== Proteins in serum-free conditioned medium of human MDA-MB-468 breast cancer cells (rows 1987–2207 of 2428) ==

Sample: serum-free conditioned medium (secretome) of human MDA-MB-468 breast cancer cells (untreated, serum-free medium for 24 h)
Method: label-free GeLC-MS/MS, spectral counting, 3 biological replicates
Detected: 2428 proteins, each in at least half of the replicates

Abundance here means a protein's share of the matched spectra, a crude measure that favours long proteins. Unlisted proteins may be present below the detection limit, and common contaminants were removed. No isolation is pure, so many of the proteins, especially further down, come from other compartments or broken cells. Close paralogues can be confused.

Symbol	Accession	Protein name	Share (ppm)	Found in	Annotated in
IFT25	Q9Y547	Intraflagellar transport protein 25 homolog	44	3/3	cell projection and cilium
PCID2	Q5JVF3	PCI domain-containing protein 2	44	3/3	cytoplasm and nucleus
RP2	O75695	Protein XRP2	44	3/3	cell membrane and cell projection
MIA	Q16674	Melanoma-derived growth regulatory protein	44	3/3	secreted
TPM2	P07951	Tropomyosin beta chain	44	3/3	cytoplasm and cytoskeleton
VPS37C	A5D8V6	Vacuolar protein sorting-associated protein 37C	44	3/3	late endosome membrane
COL6A1	P12109	Collagen alpha-1(VI) chain	44	3/3	secreted and extracellular space
SRPRA	P08240	Signal recognition particle receptor subunit alpha	44	3/3	endoplasmic reticulum
DAZAP1	Q96EP5	DAZ-associated protein 1	44	3/3	cytoplasm and nucleus
NOTCH1	P46531	Neurogenic locus notch homolog protein 1	44	3/3	cell membrane and late endosome membrane
FAM20C	Q8IXL6	Extracellular serine/threonine protein kinase FAM20C	44	3/3	Golgi and secreted
PGRMC2	O15173	Membrane-associated progesterone receptor component 2	44	3/3	membrane and nucleus
HEATR5B	Q9P2D3	HEAT repeat-containing protein 5B	44	3/3	cytoplasm and perinuclear region
PNPO	Q9NVS9	Pyridoxine-5'-phosphate oxidase	44	3/3	
IFI30	P13284	Gamma-interferon-inducible lysosomal thiol reductase	44	3/3	secreted and lysosome
LBR	Q14739	Delta(14)-sterol reductase LBR	44	3/3	nucleus and endoplasmic reticulum
FAM3A	P98173	Protein FAM3A	44	3/3	secreted
SGSH	P51688	N-sulphoglucosamine sulphohydrolase	44	3/3	lysosome
C12orf57	Q99622	Protein C10	44	3/3	cytoplasm
USP10	Q14694	Ubiquitin carboxyl-terminal hydrolase 10	44	3/3	cytoplasm and nucleus
SLIT1	O75093	Slit homolog 1 protein	44	3/3	secreted
HNMT	P50135	Histamine N-methyltransferase	44	3/3	cytoplasm
RPL29	P47914	Large ribosomal subunit protein eL29	44	3/3	cytoplasm
UBE2A	P49459	Ubiquitin-conjugating enzyme E2 A	44	3/3	late endosome and lysosome
STRBP	Q96SI9	Spermatid perinuclear RNA-binding protein	44	3/3	cytoplasm
HAGH	Q16775	Hydroxyacylglutathione hydrolase, mitochondrial	44	3/3	mitochondrion and cytoplasm
COPS7B	Q9H9Q2	COP9 signalosome complex subunit 7b	44	3/3	cytoplasm and nucleus
HSP90AB4P	Q58FF6	Putative heat shock protein HSP 90-beta 4	44	3/3	cytoplasm
EPS8L2	Q9H6S3	Epidermal growth factor receptor kinase substrate 8-like protein 2	44	3/3	cytoplasm and cell projection
EFNA4	P52798	Ephrin-A4	44	3/3	cell membrane and secreted
LRP11	Q86VZ4	Low-density lipoprotein receptor-related protein 11	44	3/3	membrane
WTAP	Q15007	Pre-mRNA-splicing regulator WTAP	44	3/3	nucleus and nucleoplasm
ARGLU1	Q9NWB6	Arginine and glutamate-rich protein 1	44	3/3	nucleus and chromosome
ITGA3	P26006	Integrin alpha-3	44	3/3	cell membrane and cell projection
MICB	Q29980	MHC class I polypeptide-related sequence B	44	3/3	cell membrane
PCBD2	Q9H0N5	Pterin-4-alpha-carbinolamine dehydratase 2	44	3/3	
NIPSNAP3A/NIPSNAP3B	Q9UFN0	Protein NipSnap homolog 3A	44	3/3	cytoplasm and cytosol
SON	P18583	Protein SON	44	3/3	nucleus
SSU72	Q9NP77	RNA polymerase II subunit A C-terminal domain phosphatase SSU72	44	3/3	nucleus and cytoplasm
COA6	Q5JTJ3	Cytochrome c oxidase assembly factor 6 homolog	44	3/3	mitochondrion
NHERF2	Q15599	Na(+)/H(+) exchange regulatory cofactor NHE-RF2	44	3/3	endomembrane system and nucleus
UBE2D1/UBE2D4	P51668	Ubiquitin-conjugating enzyme E2 D1	44	3/3	cytoplasm
PTTG1IP	P53801	Pituitary tumor-transforming gene 1 protein-interacting protein	44	3/3	membrane and cytoplasm
RBM26	Q5T8P6	RNA-binding protein 26	44	3/3	
TIGAR	Q9NQ88	Fructose-2,6-bisphosphatase TIGAR	43	2/3	cytoplasm and nucleus
AKR1D1	P51857	Aldo-keto reductase family 1 member D1	43	2/3	cytoplasm
GGT2P/GGT3P/GGT1/…	P36268	Inactive glutathione hydrolase 2	43	2/3	cytoplasm and perinuclear region
ARL2	P36404	ADP-ribosylation factor-like protein 2	43	2/3	mitochondrion and cytoplasm
PML	P29590	Protein PML	43	2/3	nucleus and nucleoplasm
PLXNA2	O75051	Plexin-A2	43	2/3	cell membrane
VPS25	Q9BRG1	Vacuolar protein-sorting-associated protein 25	43	2/3	cytoplasm and endosome membrane
GLIPR2	Q9H4G4	Golgi-associated plant pathogenesis-related protein 1	43	2/3	Golgi
TIMM13	Q9Y5L4	Mitochondrial import inner membrane translocase subunit Tim13	43	2/3	mitochondrion
ITCH/WWP1/WWP2	Q96J02	E3 ubiquitin-protein ligase Itchy homolog	43	2/3	cell membrane and cytoplasm
MAD2L1	Q13257	Mitotic spindle assembly checkpoint protein MAD2A	43	2/3	nucleus and chromosome
TRIM25	Q14258	E3 ubiquitin/ISG15 ligase TRIM25	43	2/3	cytoplasm and stress granule
RAD23A	P54725	UV excision repair protein RAD23 homolog A	43	2/3	nucleus
IDS	P22304	Iduronate 2-sulfatase	41	2/3	lysosome
FXR1	P51114	RNA-binding protein FXR1	41	2/3	cytoplasm and cytoplasmic ribonucleoprotein granule
EXOSC6	Q5RKV6	Exosome complex component MTR3	41	2/3	cytoplasm and nucleus
NENF	Q9UMX5	Neudesin	41	2/3	secreted and extracellular space
SRSF9	Q13242	Serine/arginine-rich splicing factor 9	41	2/3	nucleus
RPA3	P35244	Replication protein A 14 kDa subunit	41	2/3	nucleus
CLDN4/CLDN9/CLDN6	O14493	Claudin-4	41	2/3	cell junction and tight junction
PRRC2A	P48634	Protein PRRC2A	41	2/3	cytoplasm and nucleus
ALAD	P13716	Delta-aminolevulinic acid dehydratase	41	2/3	cytoplasm and cytosol
LIPA	P38571	Lysosomal acid lipase/cholesteryl ester hydrolase	41	2/3	lysosome
MAEA	Q7L5Y9	E3 ubiquitin-protein transferase MAEA	41	2/3	cytoplasm and nucleus
SF3B5	Q9BWJ5	Splicing factor 3B subunit 5	41	2/3	nucleus
SNX12	Q9UMY4	Sorting nexin-12	41	2/3	membrane
CHMP5	Q9NZZ3	Charged multivesicular body protein 5	41	2/3	cytoplasm and cytosol
PREPL	Q4J6C6	Prolyl endopeptidase-like	41	2/3	cytoplasm and cytosol
TP53BP1	Q12888	TP53-binding protein 1	41	2/3	nucleus and chromosome
EDN2	P20800	Endothelin-2	41	2/3	secreted
FURIN	P09958	Furin	39	2/3	Golgi and cell membrane
CFAP20	Q9Y6A4	Cilia- and flagella-associated protein 20	39	2/3	nucleus and cytoplasm
OBP2B/OBP2A	Q9NPH6	Odorant-binding protein 2b	39	2/3	secreted
POLR2D	O15514	DNA-directed RNA polymerase II subunit RPB4	39	2/3	nucleus
UBE2E3/UBE2E2	Q969T4	Ubiquitin-conjugating enzyme E2 E3	39	2/3	nucleus and cytoplasm
PPP1R14B	Q96C90	Protein phosphatase 1 regulatory subunit 14B	39	2/3	cytoplasm
KRAS	P01116	GTPase KRas	39	2/3	cell membrane and endomembrane system
KLK14	Q9P0G3	Kallikrein-14	39	2/3	secreted and extracellular space
FKBP9/FKBP9P1	O95302	Peptidyl-prolyl cis-trans isomerase FKBP9	39	2/3	endoplasmic reticulum
RAB18	Q9NP72	Ras-related protein Rab-18	39	2/3	endoplasmic reticulum and Golgi
EFHD2	Q96C19	EF-hand domain-containing protein D2	39	2/3	membrane raft
ARF6	P62330	ADP-ribosylation factor 6	39	2/3	cytoplasm and cytosol
JPT1	Q9UK76	Jupiter microtubule associated homolog 1	39	2/3	nucleus and cytoplasm
PARVA/PARVB	Q9NVD7	Alpha-parvin	39	2/3	cell junction and focal adhesion
POLR2B	P30876	DNA-directed RNA polymerase II subunit RPB2	39	2/3	nucleus
PPIL4	Q8WUA2	Peptidyl-prolyl cis-trans isomerase-like 4	39	2/3	nucleus
WDR26	Q9H7D7	WD repeat-containing protein 26	39	2/3	cytoplasm and nucleus
GLMN	Q92990	Glomulin	39	2/3	
ABRAXAS2	Q15018	BRISC complex subunit Abraxas 2	39	2/3	cytoplasm and nucleus
PPP4R1	Q8TF05	Serine/threonine-protein phosphatase 4 regulatory subunit 1	39	2/3	
OCLN	Q16625	Occludin	39	2/3	cell membrane and cell junction
TAGLN	Q01995	Transgelin	39	2/3	cytoplasm
ZC3HAV1	Q7Z2W4	Zinc finger CCCH-type antiviral protein 1	39	2/3	cytoplasm and nucleus
TPD52L2	O43399	Tumor protein D54	39	2/3	
EIF2B4	Q9UI10	Translation initiation factor eIF2B subunit delta	39	2/3	cytoplasm and cytosol
CALU	O43852	Calumenin	39	2/3	endoplasmic reticulum and Golgi
SPTA1	P02549	Spectrin alpha chain, erythrocytic 1	39	2/3	cytoplasm and cytoskeleton
SMPD1	P17405	Sphingomyelin phosphodiesterase	39	2/3	lysosome and lipid droplet
CD47	Q08722	Leukocyte surface antigen CD47	39	2/3	cell membrane
ATF6B	Q99941	Cyclic AMP-dependent transcription factor ATF-6 beta	39	2/3	endoplasmic reticulum and nucleus
VPS18	Q9P253	Vacuolar protein sorting-associated protein 18 homolog	39	2/3	late endosome membrane and lysosome
MGAT4A	Q9UM21	Alpha-1,3-mannosyl-glycoprotein 4-beta-N-acetylglucosaminyltransferase A	39	2/3	Golgi and secreted
DYNLRB1/DYNLRB2	Q9NP97	Dynein light chain roadblock-type 1	37	2/3	cytoplasm and cytoskeleton
GOPC	Q9HD26	Golgi-associated PDZ and coiled-coil motif-containing protein	37	2/3	cytoplasm and Golgi
FAM98B	Q52LJ0	Protein FAM98B	37	2/3	nucleus and cytoplasm
SPAG9	O60271	C-Jun-amino-terminal kinase-interacting protein 4	37	2/3	cytoplasm and perinuclear region
RELA	Q04206	Transcription factor p65	36	3/3	nucleus and cytoplasm
SMAP2	Q8WU79	Stromal membrane-associated protein 2	36	3/3	cytoplasm
SH3GLB1	Q9Y371	Endophilin-B1	36	3/3	cytoplasm and Golgi
SCARB2	Q14108	Lysosome membrane protein 2	36	3/3	lysosome
UTRN	P46939	Utrophin	36	3/3	postsynaptic cell membrane and cytoplasm
BRK1	Q8WUW1	Protein BRICK1	36	3/3	cytoplasm and cytoskeleton
SRGAP2/SRGAP2B/SRGAP2C	O75044	SLIT-ROBO Rho GTPase-activating protein 2	36	3/3	cell membrane and cell projection
HPF1	Q9NWY4	Histone PARylation factor 1	36	3/3	chromosome and nucleus
ACTR10	Q9NZ32	Actin-related protein 10	36	3/3	cytoplasm and cytoskeleton
ATXN2L	Q8WWM7	Ataxin-2-like protein	36	3/3	membrane and cytoplasm
PTP4A1	Q93096	Protein tyrosine phosphatase type IVA 1	36	3/3	cell membrane and early endosome
RPL36AL/RPL36A	Q969Q0	Ribosomal protein eL42-like	36	3/3	cytoplasm
CLTB	P09497	Clathrin light chain B	36	3/3	cytoplasmic vesicle membrane and membrane
PBK	Q96KB5	Lymphokine-activated killer T-cell-originated protein kinase	36	3/3	
HEXIM1	O94992	Protein HEXIM1	36	3/3	nucleus and cytoplasm
SMARCD2/SMARCD3	Q92925	SWI/SNF-related matrix-associated actin-dependent regulator of chromatin subfamily D member 2	36	3/3	nucleus
ARHGAP8	P85298	Rho GTPase-activating protein 8	36	3/3	
ISG15	P05161	Ubiquitin-like protein ISG15	36	3/3	cytoplasm and secreted
NXN	Q6DKJ4	Nucleoredoxin	36	3/3	cytoplasm and cytosol
GINS3	Q9BRX5	DNA replication complex GINS protein PSF3	36	3/3	nucleus and chromosome
CCS	O14618	Copper chaperone for superoxide dismutase	36	3/3	cytoplasm
RPL7L1	Q6DKI1	Ribosomal protein uL30-like	36	3/3	
SLC38A2	Q96QD8	Sodium-coupled neutral amino acid symporter 2	36	3/3	cell membrane
DYNC1LI2	O43237	Cytoplasmic dynein 1 light intermediate chain 2	36	3/3	cytoplasm and cytoskeleton
EXOSC8	Q96B26	Exosome complex component RRP43	36	3/3	cytoplasm and nucleus
CHMP1A	Q9HD42	Charged multivesicular body protein 1a	36	3/3	cytoplasm and endosome membrane
ARHGEF18	Q6ZSZ5	Rho guanine nucleotide exchange factor 18	36	3/3	cytoplasm and cytoskeleton
ABRACL	Q9P1F3	Costars family protein ABRACL	36	3/3	
LFNG	Q8NES3	Beta-1,3-N-acetylglucosaminyltransferase lunatic fringe	36	3/3	Golgi
MIA3	Q5JRA6	Transport and Golgi organization protein 1 homolog	36	3/3	endoplasmic reticulum
AOC1	P19801	Diamine oxidase [copper-containing]	36	3/3	secreted and extracellular space
POLA1	P09884	DNA polymerase alpha catalytic subunit	36	3/3	nucleus and cytoplasm
KDM2A	Q9Y2K7	Lysine-specific demethylase 2A	36	3/3	nucleus and nucleoplasm
PDCD4	Q53EL6	Programmed cell death protein 4	36	3/3	nucleus and cytoplasm
SECTM1	Q8WVN6	Secreted and transmembrane protein 1	36	3/3	cell membrane and secreted
RHOC	P08134	Rho-related GTP-binding protein RhoC	36	3/3	cell membrane and cleavage furrow
IMPA1	P29218	Inositol monophosphatase 1	36	3/3	cytoplasm
TGOLN2	O43493	Trans-Golgi network integral membrane protein 2	36	3/3	cell membrane and Golgi
KIF27	Q86VH2	Kinesin-like protein KIF27	36	3/3	cytoplasm and cytoskeleton
PPP1CC	P36873	Serine/threonine-protein phosphatase PP1-gamma catalytic subunit	36	3/3	cytoplasm and nucleus
GPR180	Q86V85	Integral membrane protein GPR180	36	3/3	membrane
EIF1AD	Q8N9N8	Probable RNA-binding protein EIF1AD	36	3/3	nucleus
FLNC	Q14315	Filamin-C	36	3/3	cytoplasm and membrane
SNX5	Q9Y5X3	Sorting nexin-5	36	3/3	endosome and early endosome
SLC6A14	Q9UN76	Sodium- and chloride-dependent neutral and basic amino acid transporter B(0+)	36	3/3	membrane and apical cell membrane
PPP4R3A/PPP4R3B	Q6IN85	Serine/threonine-protein phosphatase 4 regulatory subunit 3A	36	3/3	cytoplasm and cytoskeleton
CCNC	P24863	Cyclin-C	36	3/3	nucleus
UPF2	Q9HAU5	Regulator of nonsense transcripts 2	36	3/3	cytoplasm and perinuclear region
FTO	Q9C0B1	Alpha-ketoglutarate-dependent dioxygenase FTO	36	3/3	nucleus and cytoplasm
HID1	Q8IV36	Protein HID1	36	3/3	cytoplasm and Golgi
BCAT2	O15382	Branched-chain-amino-acid aminotransferase, mitochondrial	36	3/3	mitochondrion
AP2A2	O94973	AP-2 complex subunit alpha-2	36	3/3	cell membrane and membrane
CRYAB	P02511	Alpha-crystallin B chain	36	3/3	cytoplasm and nucleus
DYNLT1	P63172	Dynein light chain Tctex-type 1	36	3/3	Golgi and cytoplasm
RABIF	P47224	Guanine nucleotide exchange factor MSS4	36	3/3	
IDH2	P48735	Isocitrate dehydrogenase [NADP], mitochondrial	36	3/3	mitochondrion
TUBG1/TUBG2	P23258	Tubulin gamma-1 chain	36	3/3	cytoplasm and cytoskeleton
PCYT2	Q99447	Ethanolamine-phosphate cytidylyltransferase	36	3/3	
BLOC1S2	Q6QNY1	Biogenesis of lysosome-related organelles complex 1 subunit 2	36	3/3	cytoplasm and cytoskeleton
RPL37A/RPL37AP8	P61513	Large ribosomal subunit protein eL43	36	3/3	cytoplasm
RBM14	Q96PK6	RNA-binding protein 14	36	3/3	nucleus and nucleolus
SUPT4H1	P63272	Transcription elongation factor SPT4	36	3/3	nucleus
ASF1A	Q9Y294	Histone chaperone ASF1A	36	3/3	nucleus and chromosome
RPE/RPEL1	Q96AT9	Ribulose-phosphate 3-epimerase	36	3/3	
C1RL	Q9NZP8	Complement C1r subcomponent-like protein	36	3/3	secreted
FAU	P62861	Ubiquitin-like FUBI-ribosomal protein eS30 fusion protein	36	3/3	cytoplasm and nucleus
UBTF	P17480	Nucleolar transcription factor 1	36	3/3	nucleus and nucleolus
MTDH	Q86UE4	Protein LYRIC	36	3/3	endoplasmic reticulum and nucleus
SMG9	Q9H0W8	Nonsense-mediated mRNA decay factor SMG9	36	3/3	
LMAN2L	Q9H0V9	VIP36-like protein	36	3/3	endoplasmic reticulum and Golgi
INTS5	Q6P9B9	Integrator complex subunit 5	36	3/3	nucleus and cytoplasm
RPL34	P49207	Large ribosomal subunit protein eL34	36	3/3	cytoplasm and cytosol
CRYBG1	Q9Y4K1	Beta/gamma crystallin domain-containing protein 1	36	3/3	
RBMXL1	Q96E39	RNA binding motif protein, X-linked-like-1	36	3/3	nucleus
ZFPL1	O95159	Zinc finger protein-like 1	36	3/3	Golgi
CHMP3	Q9Y3E7	Charged multivesicular body protein 3	36	3/3	cytoplasm and cytosol
NPEPL1	Q8NDH3	Probable aminopeptidase NPEPL1	36	3/3	
GOLGA4	Q13439	Golgin subfamily A member 4	36	3/3	cytoplasm and Golgi
TSPAN14	Q8NG11	Tetraspanin-14	36	3/3	cell membrane
MBNL1/MBNL3	Q9NR56	Muscleblind-like protein 1	36	3/3	nucleus and cytoplasm
CENPF	P49454	Centromere protein F	36	3/3	cytoplasm and perinuclear region
NAA20	P61599	N-alpha-acetyltransferase 20	36	3/3	cytoplasm and nucleus
COL4A1/COL4A5	P02462	Collagen alpha-1(IV) chain	36	3/3	secreted and extracellular space
GFM2	Q969S9	Ribosome-releasing factor 2, mitochondrial	36	3/3	mitochondrion
ELP3	Q9H9T3	Elongator complex protein 3	36	3/3	cytoplasm and nucleus
FAM136A	Q96C01	Protein FAM136A	36	3/3	
PDE4DIP	Q5VU43	Myomegalin	36	3/3	Golgi and cytoplasm
C1orf122	Q6ZSJ8	Uncharacterized protein C1orf122	36	3/3	
HEATR3	Q7Z4Q2	HEAT repeat-containing protein 3	34	2/3	
SLC1A4	P43007	Neutral amino acid transporter A	34	2/3	membrane and melanosome
MCM5	P33992	DNA replication licensing factor MCM5	34	2/3	nucleus and chromosome
TTC13	Q8NBP0	Tetratricopeptide repeat protein 13	34	2/3	
MAN1B1	Q9UKM7	Endoplasmic reticulum mannosyl-oligosaccharide 1,2-alpha-mannosidase	34	2/3	endoplasmic reticulum
SLC39A10	Q9ULF5	Zinc transporter ZIP10	34	2/3	cell membrane and apical cell membrane
DDX19A/DDX19B/DDX25	Q9NUU7	ATP-dependent RNA helicase DDX19A	34	2/3	cytoplasm and nucleus
SRP72	O76094	Signal recognition particle subunit SRP72	34	2/3	cytoplasm and endoplasmic reticulum
TAOK3	Q9H2K8	Serine/threonine-protein kinase TAO3	34	2/3	cytoplasm and cell membrane
IPO11	Q9UI26	Importin-11	34	2/3	cytoplasm and nucleus
SLK	Q9H2G2	STE20-like serine/threonine-protein kinase	34	2/3	cytoplasm
NCAPD2/FKBP4	Q15021	Condensin complex subunit 1	34	2/3	nucleus and cytoplasm
HERC4	Q5GLZ8	Probable E3 ubiquitin-protein ligase HERC4	34	2/3	cytoplasm and cytosol
YPEL5	P62699	Protein yippee-like 5	34	2/3	nucleus and cytoplasm
ELAC2	Q9BQ52	Zinc phosphodiesterase ELAC protein 2	34	2/3	mitochondrion and nucleus
BIRC6	Q9NR09	Dual E2 ubiquitin-conjugating enzyme/E3 ubiquitin-protein ligase BIRC6	34	2/3	Golgi and endosome
ABHD10	Q9NUJ1	Palmitoyl-protein thioesterase ABHD10, mitochondrial	32	2/3	mitochondrion
RPL36	Q9Y3U8	Large ribosomal subunit protein eL36	32	2/3	cytoplasm and cytosol
XIRP2	A4UGR9	Xin actin-binding repeat-containing protein 2	32	2/3	cell junction
SZRD1	Q7Z422	SUZ RNA-binding domain-containing	32	2/3	
VAMP7	P51809	Vesicle-associated membrane protein 7	32	2/3	cytoplasmic vesicle and secretory vesicle membrane
TERF2IP	Q9NYB0	Telomeric repeat-binding factor 2-interacting protein 1	32	2/3	nucleus and cytoplasm
PSMF1	Q92530	Proteasome inhibitor PI31 subunit	32	2/3	cytoplasm and endoplasmic reticulum